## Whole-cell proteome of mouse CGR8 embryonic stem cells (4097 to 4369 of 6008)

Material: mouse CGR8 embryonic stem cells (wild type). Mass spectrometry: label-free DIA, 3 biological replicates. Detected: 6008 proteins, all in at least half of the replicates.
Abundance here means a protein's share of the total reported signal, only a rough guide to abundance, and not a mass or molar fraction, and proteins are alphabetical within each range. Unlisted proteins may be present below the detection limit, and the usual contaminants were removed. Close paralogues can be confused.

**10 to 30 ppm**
  Abhd10
  Acss1
  Acyp1
  Adam23
  Aftph
  Agfg2
  Agpat5
  Airim
  Alas1
  Alg2
  Ambra1
  Ap1g1
  Arap1
  Arfgap3
  Arfip1
  Arhgap5
  Arid1b
  Arl14ep
  Arl6ip4
  Asap2
  Ascc1
  Atad2b
  Atp5mk
  Atxn3
  B3GNT2
  Bcap29
  Bcl7b
  Bet1l
  Blvra
  Btrc/Fbxw11
  Cab39l
  Cadm1
  Capn5
  Casc3
  Cbfb
  Cbll1
  Cbs
  Ccdc127
  Ccdc134
  Ccdc9
  Cdc42bpg
  Cdk13
  Cdk5rap3
  Cenpc
  Cgnl1
  Chchd7
  Clk1
  Cltb
  Coasy
  Commd6
  Comt
  Coq7
  Ctbp1
  Ctsc
  Cuedc2
  Cul4a
  Cyct
  Cyth2
  Dctpp1
  Dennd10
  Derpc
  Dgcr8
  Dlc1
  Dock1
  Dock7
  Dph5
  Dph6
  Dph7
  Dpp9
  DSCC1
  Dtd1
  Dus2
  Eif2ak2
  Eif4ebp1
  Elf2
  Engase
  Fadd
  Fads2
  Fam177a1
  Fam210a
  Fam25a
  Fam91a1
  Fancd2
  Fbxo42
  Fis1
  Fnbp1
  Fnta
  Folr1
  Fra10ac1
  Fryl
  Gabpb1
  Gatd1
  Gbf1
  Gigyf1
  Gls
  Gm50478
  Gm6710
  Gng5
  Gnpat
  Gorasp1
  Gpaa1
  Gprc5a
  Grpel2
  Gtf3c3
  Gtf3c5
  Haus3
  Hpdl
  Hrob
  Ing2
  Ireb2
  Itch
  Itpr3
  Kat5
  Kdm2b
  Kdsr
  Khdc4
  Kif14
  Kif3b
  Kifbp
  Lamp2
  Ldlr
  Leng8
  Lmo7
  Lrba
  Lrch2
  Lrch4
  Lrp2
  Lypla2
  Mafg
  Map7d2
  Mastl
  Med16
  Med24
  Med26
  Memo1
  Mepce
  Mief1
  Mis18bp1
  Mob1a
  Mrgbp
  Mrps2
  Mtm1
  Mtmr3
  Myo6
  Naa40
  Neil2
  Nes
  Nfkb1
  Nherf2
  Nnt
  Nom1
  Npat
  Npepl1
  Nptn
  Nt5dc2
  Nthl1
  Nucb1
  Nuf2
  Nxt1
  Os9
  Osbpl1a
  Ovca2
  Paip1
  Pan3
  Papss1
  Pard3
  Patz1
  Paxbp1
  Paxip1
  Pcf11
  Pcgf6
  Pcyt2
  Pdzd7
  Pex10
  Pex13
  Pex5
  Pggt1b
  Phf10
  Phf6
  Pi4ka
  Pik3c3
  Pinx1
  Pip4k2b
  Plekha5
  Plin2
  Pls1
  Plscr1
  Ppp1r14a
  Ppp3ca
  Ppp3cb
  Ppp4r3b
  Prorp
  Rbm47
  Recql4
  Rheb
  Rhog
  Rnaseh1
  Rnf8
  Rnpc3
  RO60
  Rpe
  Rpusd3
  Rrn3
  Rtf2
  Rtn4ip1
  Rwdd1
  Scamp4
  Scarb2
  Scrn3
  Sdhc
  Sec11c
  Sec14l1
  Setd3
  Sgtb
  Sh3bgrl2
  Sh3glb1
  Shc1
  Shq1
  Ska1
  Slc1a5
  Slc25a36
  Slc39a4
  Slc44a2
  Smg6
  Smyd3
  Snx18
  Snx4
  Spcs1
  Ssr3
  Supt7l
  Swi5
  Taf1c
  Tbc1d23
  Tdrp
  Tfdp1
  Tfe3
  Thap12
  Tjp3
  Tm7sf3
  Tmem177
  Tmem87a
  Tmem9
  Tnik/Map4k4/Mink1
  Tomm5
  Tor3a
  Tp53rkb
  Trit1
  Ttc9c
  Tut7
  Ube2q1
  Uhrf1bp1
  Unc119
  Usp34
  Uxt
  Vps72
  Vti1a
  Wac
  Washc5
  Wdfy1
  Wdr7
  Wdr73
  Wipf2
  Wrap53
  Xiap
  Zc3h8
  Zfc3h1
  Zfp512b
  Zmiz2
  Znf428
  Znf532
  Znf568
  Zscan10
  Zzz3